Dcun1d3, DCN1-like protein 3, Mus musculus

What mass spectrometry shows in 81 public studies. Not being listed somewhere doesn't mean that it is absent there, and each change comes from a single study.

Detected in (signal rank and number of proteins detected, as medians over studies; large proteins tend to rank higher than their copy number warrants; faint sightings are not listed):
primary neurons [#3000 of 9200 (1 study)]
cortex [#2500 of 6700 (1 study)]
Hepa 1-6 cells [#2800 of 7800 (1 study)]
spinal cord macrophages [#3300 of 8400 (1 study)]
MIN6 cells [#3300 of 8300 (1 study)]
hypothalamus [#3400 of 6700 (4 studies, 2800 to 3900)]
cultured hippocampal neurons [#3000 of 4400 (1 study)]
thalamus [#4200 of 8800 (1 study)]
cerebral cortex [#3700 of 6700 (4 studies, 2900 to 4700)]
gonadal white adipocytes [#4100 of 7600 (1 study)]
adipose tissue [#3800 of 6500 (1 study)]
striatum [#4400 of 8300 (2 studies, 4000 to 4800)]
cortical neurons [#4500 of 8600 (1 study)]
brain endothelial cells [#3700 of 5500 (1 study)]
lung fibroblasts [#4300 of 7100 (1 study)]
brain [#4100 of 6600 (11 studies, middle half 3900 to 4300)]
hippocampal neurons [#4600 of 8000 (1 study)]
cerebellum [#4300 of 6500 (2 studies, 4100 to 4400)]
podocytes [#4600 of 7400 (1 study)]
bone marrow-derived macrophages [#4700 of 8000 (2 studies, 4700 to 4800)]
BV-2 cells [#4900 of 8100 (1 study)]
hippocampus [#4500 of 6800 (10 studies, middle half 2700 to 4900)]
subcutaneous white adipose tissue [#4600 of 7100 (2 studies, 4200 to 5000)]
cytotoxic T cells [#4500 of 6800 (3 studies, 3300 to 4600)]
hepatoma cells [#5100 of 8600 (1 study)]
subcutaneous adipose tissue [#5100 of 8700 (1 study)]
fibroblasts [#4900 of 7900 (1 study)]
retina [#5000 of 7700 (1 study)]
kidney tubules [#4600 of 6600 (1 study)]
embryonic stem cells [#4900 of 7200 (3 studies, 4500 to 5300)]
testis [#5400 of 8600 (3 studies, 4000 to 5700)]
embryonic fibroblasts [#5500 of 8900 (2 studies, 4800 to 6200)]
kidney glomerulus [#5400 of 8800 (1 study)]
visceral adipose tissue [#5500 of 8700 (1 study)]
Th2 cells [#5100 of 7200 (1 study)]
glomeruli [#6300 of 9700 (1 study)]

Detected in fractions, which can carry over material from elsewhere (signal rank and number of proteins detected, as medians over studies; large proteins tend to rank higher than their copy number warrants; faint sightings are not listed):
brain endothelial cells, extracellular vesicles [#580 of 4900 (1 study)]

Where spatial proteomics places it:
plasma membrane [cortical neurons, E14TG2a cells]

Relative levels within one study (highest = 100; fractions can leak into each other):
dorsal spinal cord 100, sciatic nerve 15, dorsal root ganglion 7

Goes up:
Compound 27 Elovl1 inhibitor (5 days) vs vehicle, in cytoplasmic fraction of bone marrow cells from INR leukemic mice co-cultured with bone marrow endothelial cells: 1.6x (n=3)
Compound 27 Elovl1 inhibitor (7 days) vs vehicle, in membrane fraction of bone marrow cells from INR leukemic mice co-cultured with bone marrow endothelial cells: 1.5x (n=3)
high-fat diet-induced obesity vs chow-fed control, in inguinal white adipose tissue of adult male C57BL/6J mice: 2.8x (n=5)

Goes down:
DSS colitis day 80 vs healthy, in decellularized extracellular matrix of colon from mice: 2.3x (n=5)
wild-type C. rodentium-attached cells (6 dpi) vs uninfected, in EpCAM+ colonic epithelial cells sorted from distal colon of C57BL/6 mice: 1.4x (n=3)
day 3 vs day 0 of reprogramming, CYLD-deficient, in mouse embryonic fibroblasts and early iPSC colonies during reprogramming with Yamanaka factors: 1.7x (n=3)
24 h of epiblast-like cell induction vs untreated, in mouse embryonic stem cells (E14TG2a) differentiated towards epiblast-like cells: 1.6x (n=4)
48 h of epiblast-like cell induction vs untreated, in mouse embryonic stem cells (E14TG2a) differentiated towards epiblast-like cells: 2.7x (n=4)
72 h of epiblast-like cell induction vs untreated, in mouse embryonic stem cells (E14TG2a) differentiated towards epiblast-like cells: 2.2x (n=4)
wild-type LSD1 rescue vs Lsd1 knockout, in mouse CCE embryonic stem cells: 1.3x (n=4)
epiblast-like cells (48 h differentiation) vs naive embryonic stem cells, both wild type, in epiblast-like cells differentiated for 48 h from mouse J1 embryonic stem cells vs naive mouse J1 embryonic stem cells cultured in 2i/LIF: 2.4x (n=3)
Foxn1 overexpression vs GFP control, both in normoxia, in cultured mouse keratinocytes co-cultured with dermal fibroblasts: 1.5x
IgE and IL-33 vs untreated, in cultured primary mouse mast cells: 1.7x (n=4)
IgE, IL-4 and IL-33 vs untreated, in cultured primary mouse mast cells: 1.7x (n=4)

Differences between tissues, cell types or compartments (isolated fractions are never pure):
dorsal spinal cord vs dorsal root ganglia, in Mus musculus: 14x higher (n=6)
TIS vs parental cell lysate, in Mus musculus T-cell blasts: quantified only in CD4 TIS (n=3)
TIS vs parental cell lysate, in Mus musculus T-cell blasts: 33x higher (n=3)
exosomes vs parental cell lysate, in Mus musculus T-cell blasts: 9.7x higher (n=3)

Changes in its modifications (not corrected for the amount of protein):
S13 phosphorylation (Q8K0V2): dexamethasone vs untreated, both insulin-stimulated, in mouse 3T3-L1 adipocytes differentiated in culture: 7.1x higher (n=4)
S17 phosphorylation (Q8K0V2): chronic insulin vs untreated, both insulin-stimulated, in mouse 3T3-L1 adipocytes differentiated in culture: 1.8x higher (n=4)
S17 phosphorylation (Q8K0V2): dexamethasone vs untreated, both insulin-stimulated, in mouse 3T3-L1 adipocytes differentiated in culture: 3x higher (n=4)
S17 phosphorylation (Q8K0V2): dexamethasone vs untreated, both unstimulated, in mouse 3T3-L1 adipocytes differentiated in culture: 2.8x higher (n=4)
S25 phosphorylation (Q8K0V2): high KCl (56 mM, 5 min) vs low KCl (5.6 mM, 5 min), in cultured hippocampal neurons from mouse embryos (DIV21): 2x higher (n=4)